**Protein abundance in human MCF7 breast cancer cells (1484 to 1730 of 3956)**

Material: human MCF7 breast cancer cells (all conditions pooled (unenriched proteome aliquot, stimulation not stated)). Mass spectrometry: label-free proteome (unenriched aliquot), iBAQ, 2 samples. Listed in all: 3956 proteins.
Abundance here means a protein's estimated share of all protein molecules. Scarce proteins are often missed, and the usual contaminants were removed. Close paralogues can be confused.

rank,gene,protein_name,abundance (ppm),seen_in
1484,LCMT1,Leucine carboxyl methyltransferase 1,66,2/2
1485,LANCL1,Glutathione S-transferase LANCL1,66,2/2
1486,CBX5,Chromobox protein homolog 5,66,2/2
1487,PDE6D,"Retinal rod rhodopsin-sensitive cGMP 3',5'-cyclic phosphodiesterase subunit delta",65,2/2
1488,ALDH6A1,"Methylmalonate-semialdehyde/malonate-semialdehyde dehydrogenase [acylating], mitochondrial",65,2/2
1489,TRMT10C,tRNA methyltransferase 10 homolog C,65,2/2
1490,CLDN3,Claudin-3,65,2/2
1491,TRADD,Tumor necrosis factor receptor type 1-associated DEATH domain protein,65,2/2
1492,TPMT,Thiopurine S-methyltransferase,64,2/2
1493,PPIF,"Peptidyl-prolyl cis-trans isomerase F, mitochondrial",64,2/2
1494,PABPC4,Polyadenylate-binding protein 4,64,2/2
1495,AK1,Adenylate kinase isoenzyme 1,64,2/2
1496,EWSR1,RNA-binding protein EWS,64,2/2
1497,CYFIP1,Cytoplasmic FMR1-interacting protein 1,64,2/2
1498,YBX1,Y-box-binding protein 1,64,2/2
1499,OPA1,"Dynamin-like GTPase OPA1, mitochondrial",64,2/2
1500,RBM12,RNA-binding protein 12,63,2/2
1501,PC,"Pyruvate carboxylase, mitochondrial",63,2/2
1502,CKS2,Cyclin-dependent kinases regulatory subunit 2,63,2/2
1503,UFC1,Ubiquitin-fold modifier-conjugating enzyme 1,63,2/2
1504,LYPLA2,Acyl-protein thioesterase 2,63,2/2
1505,SRSF11,Serine/arginine-rich splicing factor 11,63,2/2
1506,NUDCD1,NudC domain-containing protein 1,63,2/2
1507,SRSF10,Serine/arginine-rich splicing factor 10,63,2/2
1508,CUL3,Cullin-3,62,2/2
1509,LASP1,LIM and SH3 domain protein 1,62,2/2
1510,GCA,Grancalcin,62,2/2
1511,SLC2A1,"Solute carrier family 2, facilitated glucose transporter member 1",62,2/2
1512,ASL,Argininosuccinate lyase,62,2/2
1513,FKBP15,FK506-binding protein 15,62,2/2
1514,PAWR,PRKC apoptosis WT1 regulator protein,62,2/2
1515,PRPF6,Pre-mRNA-processing factor 6,62,2/2
1516,TCERG1,Transcription elongation regulator 1,62,2/2
1517,PPM1A,Protein phosphatase 1A,62,2/2
1518,FUBP3,Far upstream element-binding protein 3,62,2/2
1519,NAPG,Gamma-soluble NSF attachment protein,61,2/2
1520,PAPSS1,Bifunctional 3'-phosphoadenosine 5'-phosphosulfate synthase 1,61,2/2
1521,EMC2,ER membrane protein complex subunit 2,61,2/2
1522,ZNF207,BUB3-interacting and GLEBS motif-containing protein ZNF207,61,2/2
1523,SPTBN1,"Spectrin beta chain, non-erythrocytic 1",61,2/2
1524,KTN1,Kinectin,61,2/2
1525,NFU1,"NFU1 iron-sulfur cluster scaffold homolog, mitochondrial",61,2/2
1526,SEC23IP,SEC23-interacting protein,61,2/2
1527,INPP4B,Inositol polyphosphate 4-phosphatase type II,61,2/2
1528,FAHD1,"Oxaloacetate tautomerase FAHD1, mitochondrial",61,2/2
1529,ATXN3,Ataxin-3,61,2/2
1530,CD59,CD59 glycoprotein,61,2/2
1531,HSD17B12,Very-long-chain 3-oxoacyl-CoA reductase,61,2/2
1532,CNN2,Calponin-2,60,2/2
1533,VPS4A,Vacuolar protein sorting-associated protein 4A,60,2/2
1534,SLC31A1,High affinity copper uptake protein 1,60,2/2
1535,DNAJA1,DnaJ homolog subfamily A member 1,60,2/2
1536,MRPL49,Large ribosomal subunit protein mL49,60,2/2
1537,ATPAF1,ATP synthase mitochondrial F1 complex assembly factor 1,60,2/2
1538,FBXO22,F-box only protein 22,60,2/2
1539,RCOR1,REST corepressor 1,60,2/2
1540,HGS,Hepatocyte growth factor-regulated tyrosine kinase substrate,60,2/2
1541,DIAPH1,Protein diaphanous homolog 1,60,2/2
1542,TXN2,"Thioredoxin, mitochondrial",59,2/2
1543,PARP1,Poly [ADP-ribose] polymerase 1,59,2/2
1544,AP3M1,AP-3 complex subunit mu-1,59,2/2
1545,EFHD1,EF-hand domain-containing protein D1,59,2/2
1546,RPRD1A,Regulation of nuclear pre-mRNA domain-containing protein 1A,59,2/2
1547,TTLL12,Tubulin--tyrosine ligase-like protein 12,59,2/2
1548,TSG101,Tumor susceptibility gene 101 protein,59,2/2
1549,DPYSL2,Dihydropyrimidinase-related protein 2,59,2/2
1550,LAMTOR1,Ragulator complex protein LAMTOR1,59,2/2
1551,UBE2C,Ubiquitin-conjugating enzyme E2 C,59,2/2
1552,AP3S1,AP-3 complex subunit sigma-1,59,2/2
1553,MRPS21,Small ribosomal subunit protein bS21m,58,2/2
1554,COPS7A,COP9 signalosome complex subunit 7a,58,2/2
1555,EVL,Ena/VASP-like protein,58,2/2
1556,KPNA3,Importin subunit alpha-4,58,2/2
1557,ATP6V0D1,V-type proton ATPase subunit d 1,58,2/2
1558,DDRGK1,DDRGK domain-containing protein 1,58,2/2
1559,CDIPT,CDP-diacylglycerol--inositol 3-phosphatidyltransferase,58,2/2
1560,E9PSI1,Transmembrane 9 superfamily member,58,2/2
1561,ARHGEF2,Rho guanine nucleotide exchange factor 2,58,2/2
1562,ACAD9,"Complex I assembly factor ACAD9, mitochondrial",58,2/2
1563,CTSA,Lysosomal protective protein,58,2/2
1564,NMT1,Glycylpeptide N-tetradecanoyltransferase 1,58,2/2
1565,MRPS28,Small ribosomal subunit protein bS1m,58,2/2
1566,MRPS2,Small ribosomal subunit protein uS2m,58,2/2
1567,MRPL38,Large ribosomal subunit protein mL38,58,2/2
1568,SMC2,Structural maintenance of chromosomes protein 2,57,2/2
1569,MAP2K1,Dual specificity mitogen-activated protein kinase kinase 1,57,2/2
1570,TIMM23/TIMM23B,Mitochondrial import inner membrane translocase subunit Tim23,57,2/2
1571,GUSB,Beta-glucuronidase,57,2/2
1572,UQCRH/UQCRHL,"Cytochrome b-c1 complex subunit 6, mitochondrial",57,2/2
1573,TM9SF2,Transmembrane 9 superfamily member 2,57,2/2
1574,PSMF1,Proteasome inhibitor PI31 subunit,57,2/2
1575,SPRYD4,SPRY domain-containing protein 4,57,2/2
1576,MRPL33,Large ribosomal subunit protein bL33m,57,2/2
1577,MPST,3-mercaptopyruvate sulfurtransferase,57,2/2
1578,DNAAF5,Dynein axonemal assembly factor 5,56,2/2
1579,CD2BP2,CD2 antigen cytoplasmic tail-binding protein 2,56,2/2
1580,MIEN1,Migration and invasion enhancer 1,56,2/2
1581,BRK1,Protein BRICK1,56,2/2
1582,FHL1,Four and a half LIM domains protein 1,56,2/2
1583,PRPSAP1,Phosphoribosyl pyrophosphate synthase-associated protein 1,56,2/2
1584,L2HGDH,"L-2-hydroxyglutarate dehydrogenase, mitochondrial",56,2/2
1585,SRRT,Serrate RNA effector molecule homolog,56,2/2
1586,LSM14B,Protein LSM14 homolog B,56,2/2
1587,PITRM1,"Presequence protease, mitochondrial",56,2/2
1588,RRAS,Ras-related protein R-Ras,56,2/2
1589,MYOF,Myoferlin,56,2/2
1590,DYNC1LI2,Cytoplasmic dynein 1 light intermediate chain 2,55,2/2
1591,TIGAR,"Fructose-2,6-bisphosphatase TIGAR",55,2/2
1592,ALDH16A1,Aldehyde dehydrogenase family 16 member A1,55,2/2
1593,OSTF1,Osteoclast-stimulating factor 1,55,2/2
1594,GALE,UDP-glucose 4-epimerase,55,2/2
1595,NDUFV1,"NADH dehydrogenase [ubiquinone] flavoprotein 1, mitochondrial",55,2/2
1596,DUSP23,Dual specificity protein phosphatase 23,55,2/2
1597,GSR,"Glutathione reductase, mitochondrial",55,2/2
1598,ATP2A3,Sarcoplasmic/endoplasmic reticulum calcium ATPase 3,55,2/2
1599,PURA,Transcriptional activator protein Pur-alpha,55,2/2
1600,PACS1,Phosphofurin acidic cluster sorting protein 1,55,2/2
1601,CORO1C,Coronin-1C,55,2/2
1602,ALDH1B1,"Aldehyde dehydrogenase X, mitochondrial",54,2/2
1603,PIP4K2A,Phosphatidylinositol 5-phosphate 4-kinase type-2 alpha,54,2/2
1604,SNRNP40,U5 small nuclear ribonucleoprotein 40 kDa protein,54,2/2
1605,EIF2B2,Translation initiation factor eIF2B subunit beta,54,2/2
1606,B2M,Beta-2-microglobulin,54,2/2
1607,ASF1A,Histone chaperone ASF1A,54,2/2
1608,TTC1,Tetratricopeptide repeat protein 1,54,2/2
1609,AKT1,RAC-alpha serine/threonine-protein kinase,54,2/2
1610,NAPRT,Nicotinate phosphoribosyltransferase,54,2/2
1611,GMPR2,GMP reductase 2,54,2/2
1612,PRPF31,U4/U6 small nuclear ribonucleoprotein Prp31,54,2/2
1613,RAB5A,Ras-related protein Rab-5A,54,2/2
1614,AP3B1,AP-3 complex subunit beta-1,54,2/2
1615,EDC4,Enhancer of mRNA-decapping protein 4,54,2/2
1616,CUL2,Cullin-2,54,2/2
1617,EIF5B,Eukaryotic translation initiation factor 5B,53,2/2
1618,SAMM50,Sorting and assembly machinery component 50 homolog,53,2/2
1619,SFXN2,Sideroflexin-2,53,2/2
1620,GNL1,Guanine nucleotide-binding protein-like 1,53,2/2
1621,MACROD1,ADP-ribose glycohydrolase MACROD1,53,2/2
1622,MRPL48,Large ribosomal subunit protein mL48,53,2/2
1623,STAMBP,STAM-binding protein,53,2/2
1624,GOLPH3,Golgi phosphoprotein 3,53,2/2
1625,TOMM6,Mitochondrial import receptor subunit TOM6 homolog,53,1/2
1626,AGK,"Acylglycerol kinase, mitochondrial",53,2/2
1627,CHP1,Calcineurin B homologous protein 1,53,2/2
1628,MANF,Mesencephalic astrocyte-derived neurotrophic factor,53,2/2
1629,COX19,Cytochrome c oxidase assembly protein COX19,52,2/2
1630,PRKAR2A,cAMP-dependent protein kinase type II-alpha regulatory subunit,52,2/2
1631,MRE11,Double-strand break repair protein MRE11,52,2/2
1632,MB,Myoglobin,52,2/2
1633,AP3D1,AP-3 complex subunit delta-1,52,2/2
1634,RNF114,E3 ubiquitin-protein ligase RNF114,52,2/2
1635,ACBD7,Acyl-CoA-binding domain-containing protein 7,52,2/2
1636,UBXN4,UBX domain-containing protein 4,52,2/2
1637,ARFGAP1,ADP-ribosylation factor GTPase-activating protein 1,52,2/2
1638,NUDT2,Bis(5'-nucleosyl)-tetraphosphatase [asymmetrical],52,2/2
1639,UBE2A,Ubiquitin-conjugating enzyme E2 A,52,2/2
1640,ISOC2,Isochorismatase domain-containing protein 2,52,2/2
1641,STXBP3,Syntaxin-binding protein 3,51,2/2
1642,SPAG9,C-Jun-amino-terminal kinase-interacting protein 4,51,2/2
1643,PAXX,Protein PAXX,51,2/2
1644,PRPF4,U4/U6 small nuclear ribonucleoprotein Prp4,51,2/2
1645,NMD3,60S ribosomal export protein NMD3,51,2/2
1646,NOSIP,Nitric oxide synthase-interacting protein,51,2/2
1647,EHD4,EH domain-containing protein 4,51,2/2
1648,CDK5RAP3,CDK5 regulatory subunit-associated protein 3,51,2/2
1649,RTN4,Reticulon-4,51,2/2
1650,LARP1,La-related protein 1,51,2/2
1651,GFM1,"Elongation factor G, mitochondrial",51,2/2
1652,GBA1,Lysosomal acid glucosylceramidase,51,2/2
1653,TRNT1,"CCA tRNA nucleotidyltransferase 1, mitochondrial",51,2/2
1654,BROX,BRO1 domain-containing protein BROX,51,2/2
1655,MAPK14,Mitogen-activated protein kinase 14,51,2/2
1656,CSTF1,Cleavage stimulation factor subunit 1,51,2/2
1657,DHRS7B,Dehydrogenase/reductase SDR family member 7B,50,2/2
1658,GRSF1,G-rich sequence factor 1,50,2/2
1659,USO1,General vesicular transport factor p115,50,2/2
1660,BCAM,Basal cell adhesion molecule,50,2/2
1661,CHMP5,Charged multivesicular body protein 5,50,2/2
1662,PTPN11,Tyrosine-protein phosphatase non-receptor type 11,50,2/2
1663,SMC3,Structural maintenance of chromosomes protein 3,50,2/2
1664,PIR,Pirin,50,2/2
1665,SEPTIN8,Septin-8,50,2/2
1666,HMGCL,"Hydroxymethylglutaryl-CoA lyase, mitochondrial",50,2/2
1667,CCZ1/CCZ1B,Vacuolar fusion protein CCZ1 homolog,49,2/2
1668,RECQL,ATP-dependent DNA helicase Q1,49,2/2
1669,MPI,Mannose-6-phosphate isomerase,49,2/2
1670,DDX42,ATP-dependent RNA helicase DDX42,49,2/2
1671,YME1L1,ATP-dependent zinc metalloprotease YME1L1,49,2/2
1672,PTMA,Prothymosin alpha,49,1/2
1673,ATXN10,Ataxin-10,49,2/2
1674,RABL6,Rab-like protein 6,49,2/2
1675,HNRNPR,Heterogeneous nuclear ribonucleoprotein R,49,2/2
1676,GMPPA,Mannose-1-phosphate guanylyltransferase regulatory subunit alpha,49,2/2
1677,RDH11,Retinol dehydrogenase 11,49,2/2
1678,PPID,Peptidyl-prolyl cis-trans isomerase D,49,2/2
1679,LUC7L3,Luc7-like protein 3,49,2/2
1680,RTN3,Reticulon-3,49,2/2
1681,SNF8,Vacuolar-sorting protein SNF8,49,2/2
1682,EIF3J,Eukaryotic translation initiation factor 3 subunit J,49,2/2
1683,MRPL13,Large ribosomal subunit protein uL13m,49,2/2
1684,NMES1,Normal mucosa of esophagus-specific gene 1 protein,48,2/2
1685,SF3B5,Splicing factor 3B subunit 5,48,1/2
1686,NSFL1C,NSFL1 cofactor p47,48,2/2
1687,SDF4,45 kDa calcium-binding protein,48,2/2
1688,NUP58,Nucleoporin p58/p45,48,2/2
1689,GNA11/GNA14,Guanine nucleotide-binding protein subunit alpha-11,48,2/2
1690,LHPP,Phospholysine phosphohistidine inorganic pyrophosphate phosphatase,48,2/2
1691,RRM2,Ribonucleoside-diphosphate reductase subunit M2,48,2/2
1692,GTF2A1,Transcription initiation factor IIA subunit 1,48,1/2
1693,BABAM2,BRISC and BRCA1-A complex member 2,48,2/2
1694,DHTKD1,2-oxoadipate dehydrogenase complex component E1,48,2/2
1695,SMAD2,Mothers against decapentaplegic homolog 2,48,2/2
1696,NDUFAF2,NADH dehydrogenase [ubiquinone] 1 alpha subcomplex assembly factor 2,48,2/2
1697,CCAR1,Cell division cycle and apoptosis regulator protein 1,48,2/2
1698,DFFA,DNA fragmentation factor subunit alpha,48,2/2
1699,DDR1,Epithelial discoidin domain-containing receptor 1,48,2/2
1700,DAP3,Small ribosomal subunit protein mS29,47,2/2
1701,TBL1XR1,F-box-like/WD repeat-containing protein TBL1XR1,47,2/2
1702,MRPS27,Small ribosomal subunit protein mS27,47,2/2
1703,SAR1B,Small COPII coat GTPase SAR1B,47,2/2
1704,ESRP1,Epithelial splicing regulatory protein 1,47,2/2
1705,PRPSAP2,Phosphoribosyl pyrophosphate synthase-associated protein 2,47,2/2
1706,TRAPPC2L,Trafficking protein particle complex subunit 2-like protein,47,2/2
1707,POFUT1,GDP-fucose protein O-fucosyltransferase 1,47,2/2
1708,PSMG3,Proteasome assembly chaperone 3,47,2/2
1709,PACSIN2,Protein kinase C and casein kinase substrate in neurons protein 2,47,2/2
1710,RRM1,Ribonucleoside-diphosphate reductase large subunit,47,2/2
1711,SGTA,Small glutamine-rich tetratricopeptide repeat-containing protein alpha,47,2/2
1712,MRPS9,Small ribosomal subunit protein uS9m,47,2/2
1713,MCCC1,"Methylcrotonoyl-CoA carboxylase subunit alpha, mitochondrial",47,2/2
1714,TRIP13,Pachytene checkpoint protein 2 homolog,47,2/2
1715,RAP1A,Ras-related protein Rap-1A,47,2/2
1716,ZBTB8OS,Protein archease,47,2/2
1717,LACTB2,Endoribonuclease LACTB2,47,2/2
1718,TOM1L1,TOM1-like protein 1,47,2/2
1719,TRIM33,E3 ubiquitin-protein ligase TRIM33,47,2/2
1720,HIBCH,"3-hydroxyisobutyryl-CoA hydrolase, mitochondrial",47,2/2
1721,HUWE1,E3 ubiquitin-protein ligase HUWE1,47,2/2
1722,PNPT1,"Polyribonucleotide nucleotidyltransferase 1, mitochondrial",47,2/2
1723,SPRYD7,SPRY domain-containing protein 7,46,2/2
1724,UBE2T,Ubiquitin-conjugating enzyme E2 T,46,2/2
1725,RBM25,RNA-binding protein 25,46,2/2
1726,NFYC,Nuclear transcription factor Y subunit gamma,46,2/2
1727,ORMDL1/ORMDL2,ORM1-like protein 1,46,2/2
1728,PEX11B,Peroxisomal membrane protein 11B,46,2/2
1729,EIF4A2,Eukaryotic initiation factor 4A-II,46,2/2
1730,DHCR24,Delta(24)-sterol reductase,46,2/2